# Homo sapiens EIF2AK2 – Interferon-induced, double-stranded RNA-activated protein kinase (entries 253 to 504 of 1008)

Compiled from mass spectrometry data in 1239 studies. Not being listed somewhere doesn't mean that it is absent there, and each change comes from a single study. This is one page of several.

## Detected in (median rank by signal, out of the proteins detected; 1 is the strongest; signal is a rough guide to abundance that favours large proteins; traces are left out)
  Panc-1 cells [rank 1300 of 5300 (7 studies, 1100 to 1900)]
  AMO-1 cells [rank 1200 of 3900 (2 studies, 630 to 1700)]
  SK-HEP-1 cells [rank 1100 of 3600 (1 study)]
  A549-ACE2 cells (Homo sapiens with Severe acute respiratory syndrome coronavirus 2) [rank 1400 of 5700 (3 studies, 1100 to 1400)]
  brain organoids (Homo sapiens with Oropouche virus) [rank 1300 of 5200 (1 study)]
  ovarian tumor [rank 1600 of 7300 (3 studies, 1200 to 2300)]
  KG-1 cells [rank 1500 of 6000 (1 study)]
  RPE1 cells [rank 1200 of 3800 (4 studies, 720 to 1300)]
  OVCAR-8 cells [rank 1500 of 6000 (3 studies, 1000 to 1500)]
  pelvis bone marrow [rank 1400 of 5500 (1 study)]
  MKL-1 cells (Homo sapiens with Merkel cell polyomavirus) [rank 1200 of 3900 (1 study)]
  SW480 cells [rank 1500 of 6700 (8 studies, middle half 1000 to 1800)]
  SK-N-SH cells (Homo sapiens with Japanese encephalitis virus) [rank 1100 of 3200 (1 study)]
  A549-ACE2 cells [rank 1400 of 5700 (3 studies, 840 to 1400)]
  SUIT-2.028 cells [rank 790 of 1700 (1 study)]
  Ishikawa cells [rank 1400 of 5400 (2 studies, 1100 to 1700)]
  U251 cells [rank 1400 of 5400 (3 studies, 1200 to 1600)]
  iPSC-derived cardioids [rank 1300 of 4600 (1 study)]
  HFFF-TERT fibroblasts (Homo sapiens with human cytomegalovirus) [rank 1400 of 5800 (1 study)]
  mobilized peripheral blood CD34+ cells [rank 1700 of 8300 (1 study)]
  pancreatic tumor [rank 1700 of 7600 (3 studies, 820 to 1800)]
  A549-ACE2 cells (Homo sapiens with Severe acute respiratory syndrome-related coronavirus) [rank 1400 of 5700 (1 study)]
  SW620 cells [rank 1500 of 6500 (5 studies, 1200 to 2200)]
  prostate cancer cells [rank 1600 of 7100 (3 studies, 1300 to 2000)]
  HCT116 cells [rank 1400 of 5100 (34 studies, middle half 1100 to 1600)]
  iPSC-derived neural cells [rank 1800 of 8300 (1 study)]
  QBI-293 cells [rank 1600 of 7000 (1 study)]
  PC-3 cells [rank 1500 of 5800 (10 studies, middle half 930 to 1800)]
  NCI-H838 cells [rank 1100 of 3100 (1 study)]
  LN-18 cells [rank 920 of 2300 (1 study)]
  MCF-7 cells [rank 1300 of 4600 (32 studies, middle half 1000 to 1800)]
  BT-549 cells [rank 1500 of 5900 (4 studies, 1200 to 1700)]
  Ewing sarcoma xenograft tumors (Homo sapiens with Mus musculus) [rank 1500 of 5600 (1 study)]
  PEO1 cells [rank 1500 of 6300 (1 study)]
  A-498 cells [rank 1400 of 5300 (2 studies, 1400 to 1500)]
  HEK293 cells [rank 1500 of 5900 (49 studies, middle half 1200 to 1900)]
  SW480 and SW620 cells [rank 1200 of 3700 (1 study)]
  CD34+ bone marrow cells [rank 1300 of 4100 (1 study)]
  midbrain organoids [rank 1600 of 6300 (1 study)]
  iPSC-derived endothelial cells [rank 1600 of 6700 (1 study)]
  craniopharyngioma [rank 1200 of 3600 (1 study)]
  HPDE cells [rank 1000 of 2500 (1 study)]
  293T cells [rank 1400 of 5400 (2 studies, 1200 to 1700)]
  THP-1 cells [rank 1400 of 5000 (16 studies, middle half 1000 to 2100)]
  HaCaT cells (Homo sapiens with Human alphaherpesvirus 1) [rank 1500 of 5800 (1 study)]
  tumor [rank 1600 of 6200 (1 study)]
  iPSC-derived myoblasts [rank 1500 of 5700 (1 study)]
  neutrophils [rank 1100 of 3200 (3 studies, 1000 to 1600)]
  SW1710 cells [rank 1000 of 2500 (1 study)]
  urothelial tumor cells [rank 1200 of 3700 (1 study)]
  PC-3 and PC-3M cells [rank 1000 of 2600 (1 study)]
  low-density neutrophils [rank 1100 of 3200 (1 study)]
  SK-MEL-2 cells [rank 1600 of 6600 (1 study)]
  breast tumor [rank 1200 of 3700 (6 studies, 670 to 2800)]
  HFE145 cells [rank 980 of 2400 (1 study)]
  bone marrow stromal stem cells [rank 1200 of 3700 (1 study)]
  HEL92.1.7 cells [rank 1600 of 5800 (1 study)]
  dermal lymphatic endothelial cells [rank 1400 of 4600 (1 study)]
  MCF10A cells [rank 1500 of 5600 (9 studies, middle half 1400 to 1800)]
  T-REx-293 cells [rank 1700 of 7100 (2 studies, 1300 to 2100)]
  KG-1a cells [rank 1600 of 6000 (1 study)]
  HaCaT cells [rank 1300 of 3900 (7 studies, 780 to 1700)]
  BT-474 cells [rank 1600 of 5800 (4 studies, 650 to 2600)]
  iPS cells [rank 1300 of 3800 (4 studies, 1100 to 1400)]
  synovial fibroblasts [rank 1600 of 6000 (1 study)]
  HCC1937 cells [rank 1300 of 4100 (1 study)]
  HEK293T cells [rank 1500 of 5500 (41 studies, middle half 1300 to 2300)]
  SEM cells [rank 1900 of 8100 (1 study)]
  skin fibroblasts [rank 1300 of 4100 (9 studies, middle half 1100 to 1500)]
  CHLA-266 cells [rank 1100 of 2700 (1 study)]
  medulloblastoma [rank 1800 of 7700 (2 studies, 1700 to 2000)]
  WaGa cells (Homo sapiens with Merkel cell polyomavirus) [rank 1400 of 4200 (1 study)]
  HUVEC-CS cells [rank 1600 of 5900 (1 study)]
  bronchial epithelial cells (Homo sapiens with Severe acute respiratory syndrome coronavirus 2) [rank 1500 of 5400 (1 study)]
  THP-1 cells (Homo sapiens with Semliki Forest virus) [rank 1500 of 4900 (1 study)]
  HFFF-TERT fibroblasts (Homo sapiens with Human betaherpesvirus 5) [rank 1800 of 7000 (2 studies, 1300 to 2200)]
  NB1 cells [rank 1900 of 8300 (2 studies, 1400 to 2400)]
  placenta barrier model [rank 1800 of 7000 (1 study)]
  iPSC-derived cardiac cells [rank 1700 of 6800 (1 study)]
  H1299 cells [rank 1800 of 7300 (3 studies, 1500 to 2200)]
  epidermis of skin equivalent [rank 1300 of 3700 (1 study)]
  embryoid bodies [rank 1800 of 7200 (1 study)]
  cerebral organoids [rank 1600 of 5700 (8 studies, middle half 1200 to 1700)]
  Ramos cells [rank 1600 of 5500 (4 studies, 680 to 2200)]
  NCI-H292 cells [rank 960 of 2000 (1 study)]
  KGN cells [rank 1400 of 4100 (3 studies, 1200 to 1500)]
  SGBS preadipocytes [rank 1100 of 2600 (1 study)]
  EBC-1 cells [rank 1800 of 7100 (1 study)]
  LN-229 cells [rank 1200 of 2900 (1 study)]
  Hs 766T cells [rank 1100 of 2400 (2 studies, 900 to 1200)]
  H441 cells [rank 1900 of 7600 (3 studies, 1400 to 2000)]
  SiHa cells (Homo sapiens with Human papillomavirus type 16) [rank 1400 of 3900 (1 study)]
  HFF-1 cells [rank 1500 of 4700 (4 studies, 1100 to 1600)]
  LNCaP AI cells [rank 1800 of 6700 (1 study)]
  IMR-90 cells [rank 1900 of 7500 (1 study)]
  OE33 cells [rank 1500 of 4600 (2 studies, 880 to 2100)]
  TEX cells [rank 1800 of 6800 (1 study)]
  DKFZ-BT66 cells [rank 1600 of 5700 (1 study)]
  ME-1 cells [rank 1700 of 5800 (1 study)]
  HPAC cells [rank 1100 of 2400 (3 studies, 830 to 1200)]
  dental pulp stem cells [rank 1400 of 4400 (1 study)]
  Purkinje cells [rank 1300 of 3400 (1 study)]
  CD4+ T cells [rank 1600 of 5200 (4 studies, 1100 to 1700)]
  SK-N-SH cells (Homo sapiens with West Nile virus) [rank 1200 of 3200 (1 study)]
  U937 cells [rank 1700 of 5800 (5 studies, 800 to 2100)]
  HMEC-1 cells [rank 1300 of 3300 (1 study)]
  sputum [rank 1100 of 2600 (1 study)]
  HepAD38 cells [rank 1500 of 4400 (1 study)]
  CD8+ CAR-T cells [rank 1800 of 6400 (1 study)]
  skin organoid epidermis [rank 1800 of 7100 (1 study)]
  KM12C cells [rank 1800 of 6800 (1 study)]
  proximal tubular epithelial cells [rank 1800 of 6400 (1 study)]
  EGI-1 cells [rank 1700 of 5800 (1 study)]
  U-87 MG cells [rank 1900 of 7400 (3 studies, 1200 to 1900)]
  BEAS-2B cells [rank 1600 of 5200 (2 studies, 1500 to 1700)]
  iPSC-derived astrocytes [rank 1800 of 6800 (4 studies, 480 to 4100)]
  bronchial epithelial cells (Homo sapiens with Severe acute respiratory syndrome-related coronavirus) [rank 1600 of 5400 (1 study)]
  SKM-1 cells [rank 1700 of 6000 (1 study)]
  HepG2 cells [rank 1700 of 6000 (20 studies, middle half 1400 to 2300)]
  dermal fibroblasts [rank 1600 of 5300 (10 studies, middle half 1400 to 1900)]
  differentiated neurons [rank 1300 of 3200 (1 study)]
  retinal pigment epithelium [rank 1900 of 7100 (1 study)]
  bronchial epithelial cells [rank 1700 of 5500 (1 study)]
  cartilage chondrocytes [rank 1300 of 3100 (1 study)]
  P12-ICHIKAWA cells [rank 1300 of 3300 (1 study)]
  cholangiocytes [rank 2000 of 7500 (1 study)]
  VCaP cells [rank 1800 of 6300 (2 studies, 1700 to 1900)]
  astrocytes [rank 1400 of 4000 (3 studies, 990 to 2400)]
  KBM-7 cells [rank 2000 of 7500 (1 study)]
  Huh7 cells (Homo sapiens with MERS coronavirus) [rank 1900 of 6900 (1 study)]
  MDA-MB-231 cells [rank 1500 of 4500 (35 studies, middle half 1200 to 1900)]
  Caki-2 cells [rank 1300 of 3300 (1 study)]
  medulloblastoma tumor [rank 2100 of 8300 (1 study)]
  ACH-3P cells [rank 1200 of 2600 (1 study)]
  jejunal enteroids [rank 1900 of 6700 (1 study)]
  liver metastasis [rank 1900 of 7000 (1 study)]
  JSQ-3 cells [rank 1300 of 3300 (1 study)]
  brain microvascular endothelial cells [rank 1600 of 4900 (5 studies, 1300 to 1700)]
  CCRF-CEM cells [rank 1400 of 3600 (1 study)]
  DU145 cells [rank 1800 of 6200 (2 studies, 1500 to 2100)]
  foreskin fibroblasts [rank 1300 of 3000 (3 studies, 1200 to 1600)]
  Expi293F cells [rank 1300 of 3400 (1 study)]
  ECRF24 cells [rank 1300 of 3300 (1 study)]
  SUIT-2 cells [rank 1100 of 2300 (2 studies, 1000 to 1200)]
  OECM-1 cells [rank 1900 of 6700 (1 study)]
  BPH1 cells [rank 920 of 1600 (1 study)]
  VM-Cub-1 cells [rank 1100 of 2400 (1 study)]
  JHOC-5 cells [rank 1900 of 6900 (2 studies, 1400 to 2500)]
  PeTa cells [rank 1400 of 3700 (1 study)]
  ACHN cells [rank 1400 of 3400 (1 study)]
  Tig120 fibroblasts [rank 1400 of 3500 (1 study)]
  HT-1080 cells [rank 1700 of 5000 (5 studies, 1300 to 1800)]
  iPSC-derived macrophages [rank 1700 of 5300 (3 studies, 1500 to 2300)]
  kidney endothelial cells [rank 2200 of 8500 (1 study)]
  RH36 cells [rank 1500 of 4300 (1 study)]
  liver sinusoidal endothelial cells [rank 1900 of 6800 (1 study)]
  Merkel cell carcinoma xenograft tumor (Homo sapiens with Mus musculus) [rank 2400 of 11000 (1 study)]
  glioblastoma stem cells [rank 1300 of 2900 (2 studies)]
  AGS cells [rank 1700 of 5300 (3 studies, 1300 to 2000)]
  Huh1 cells [rank 1800 of 5900 (2 studies, 1500 to 2100)]
  UM-UC-3 cells [rank 1500 of 4100 (2 studies, 920 to 2100)]
  MOLT-16 cells [rank 1400 of 3400 (1 study)]
  nasal mucosa [rank 1500 of 4000 (1 study)]
  hESC-derived organoids [rank 2000 of 7200 (1 study)]
  leukemic stem/progenitor cells [rank 2100 of 7800 (1 study)]
  ML-2 cells [rank 1800 of 5800 (1 study)]
  memory T cells [rank 1800 of 5500 (1 study)]
  esophageal epithelium [rank 1200 of 2500 (1 study)]
  A1847 cells [rank 1600 of 4400 (1 study)]
  Capan-2 cells [rank 1200 of 2400 (3 studies, 1100 to 1200)]
  pancreas [rank 1900 of 6200 (3 studies, 1700 to 3100)]
  LX-2 cells [rank 2000 of 7300 (2 studies, 1800 to 2200)]
  iris [rank 1200 of 2800 (1 study)]
  KURAMOCHI cells [rank 1700 of 5100 (1 study)]
  H4 neuroglioma cells [rank 1400 of 3500 (1 study)]
  NCI-H23 cells [rank 1800 of 5400 (2 studies, 1500 to 2000)]
  ChiPS4 cells [rank 1500 of 3900 (1 study)]
  brain endothelial cells [rank 2200 of 8500 (1 study)]
  peripheral blood leukemia cells [rank 1800 of 5600 (3 studies, 1600 to 1900)]
  KM12L4a cells [rank 1800 of 5600 (1 study)]
  hepatic stellate cells [rank 1900 of 6400 (1 study)]
  LOUCY cells [rank 1400 of 3600 (1 study)]
  MDA-MB-415 cells [rank 1500 of 4000 (1 study)]
  CaOV3 cells [rank 1700 of 5000 (1 study)]
  intestinal organoid monolayers (Homo sapiens with microbial community) [rank 1900 of 6300 (1 study)]
  bone marrow mesenchymal stromal cells [rank 1700 of 4800 (2 studies, 1500 to 1900)]
  paraganglioma [rank 1400 of 3500 (1 study)]
  Jurkat cells [rank 1900 of 6200 (17 studies, middle half 1800 to 2200)]
  pleura [rank 1800 of 5500 (1 study)]
  mesangial cells [rank 2000 of 6800 (1 study)]
  aortic endothelial cells [rank 1900 of 6100 (2 studies, 1400 to 2400)]
  jejunal mucosa [rank 2000 of 6400 (1 study)]
  MFM223 and MDA-MB-231 cells [rank 2000 of 6900 (1 study)]
  kidney tubulointerstitium [rank 2000 of 6800 (1 study)]
  Caki-1 cells [rank 1300 of 2800 (2 studies, 1100 to 1500)]
  oral squamous cell carcinoma tissue [rank 1000 of 1700 (1 study)]
  SW1463 cells [rank 2300 of 8600 (1 study)]
  skull [rank 1800 of 5100 (1 study)]
  glioblastoma tumor [rank 1400 of 3100 (1 study)]
  diffuse intrinsic pontine glioma cells [rank 1300 of 2600 (1 study)]
  ovarian carcinoma [rank 1600 of 4400 (1 study)]
  colorectal tumor [rank 1600 of 4000 (5 studies, 1400 to 2200)]
  iPSC-derived cardiomyocyte differentiation culture [rank 1600 of 4400 (1 study)]
  blood outgrowth endothelial cells [rank 2300 of 8300 (1 study)]
  HD-MB03 cells [rank 1600 of 4300 (2 studies)]
  skull bone marrow [rank 1600 of 4300 (1 study)]
  WPMY-1 cells [rank 1400 of 3100 (1 study)]
  HGEK-16 gingival keratinocytes (Homo sapiens with Aggregatibacter aphrophilus) [rank 1400 of 3300 (1 study)]
  RPTEC/TERT1 cells [rank 1400 of 3300 (2 studies, 1100 to 1800)]
  QH cells [rank 1500 of 3500 (1 study)]
  esophagus [rank 1900 of 5800 (3 studies, 1300 to 3100)]
  liver endothelial cells [rank 2300 of 8400 (1 study)]
  peripheral blood mononuclear cells [rank 1900 of 5900 (5 studies, 1300 to 2100)]
  iPSC-derived cardiomyocytes [rank 2000 of 6200 (5 studies, 1800 to 2900)]
  colon organoids [rank 1500 of 3300 (3 studies, 1100 to 2000)]
  cytotrophoblast progenitor cells [rank 1400 of 2900 (1 study)]
  MM6 cells [rank 1900 of 5900 (1 study)]
  BeWo b30 cells [rank 1600 of 4000 (1 study)]
  double-positive cells [rank 1900 of 5800 (1 study)]
  PEER cells [rank 1500 of 3400 (1 study)]
  brain [rank 1800 of 5100 (3 studies, 1300 to 2600)]
  pancreatic stroma [rank 1900 of 5300 (1 study)]
  LS174T cells [rank 1700 of 4700 (2 studies, 1600 to 1900)]
  SNU-387 cells [rank 2000 of 6300 (2 studies, 1700 to 2400)]
  786-O cells [rank 1100 of 1900 (2 studies, 740 to 1500)]
  H1792 cells [rank 1400 of 2900 (1 study)]
  lung endothelial cells [rank 2400 of 8500 (1 study)]
  KM12SM cells [rank 2100 of 6700 (1 study)]
  lentoid bodies [rank 2400 of 8700 (1 study)]
  bone marrow plasma cells [rank 1800 of 4900 (2 studies, 1300 to 2300)]
  D283 Med cells [rank 2500 of 9600 (1 study)]
  aortic smooth muscle cells [rank 1900 of 5300 (1 study)]
  bone marrow mesenchymal progenitor cells [rank 1500 of 3500 (1 study)]
  iPSC-derived microglia [rank 2100 of 6500 (3 studies, 1700 to 2500)]
  PANC-1 and stellate cell co-culture [rank 1200 of 2200 (1 study)]
  pancreatic ductal adenocarcinoma xenograft (Homo sapiens with Mus musculus) [rank 1400 of 2800 (1 study)]
  UPMM3 cells [rank 1500 of 3200 (1 study)]
  epidermal keratinocytes [rank 1200 of 2100 (2 studies, 390 to 2000)]
  induced regulatory T cells [rank 1500 of 3500 (1 study)]
  adipose-derived stem cells [rank 1400 of 3100 (1 study)]
  Burkitt lymphoma tumor [rank 1800 of 4900 (1 study)]
  Huh7 cells [rank 2200 of 7300 (10 studies, middle half 2000 to 2900)]
  hippocampal graft (Homo sapiens with Mus musculus) [rank 2300 of 7600 (1 study)]
  T cells [rank 1700 of 4400 (5 studies, 800 to 2000)]
  HFF-1 cells (Homo sapiens with Monkeypox virus) [rank 1400 of 3000 (1 study)]
  temporal cortex [rank 1800 of 4800 (2 studies)]
  HCCLM3 cells [rank 2000 of 5800 (1 study)]
  CFPAC-1 cells [rank 1200 of 2200 (2 studies, 1100 to 1300)]
  KARPAS-45 cells [rank 1500 of 3400 (1 study)]
  SW48 cells [rank 1500 of 3400 (1 study)]
  HGEK-16 gingival keratinocytes (Homo sapiens with Aggregatibacter aphrophilus with Aggregatibacter actinomycetemcomitans) [rank 1500 of 3300 (1 study)]
  HGEK-16 gingival keratinocytes (Homo sapiens with Aggregatibacter actinomycetemcomitans) [rank 1500 of 3300 (1 study)]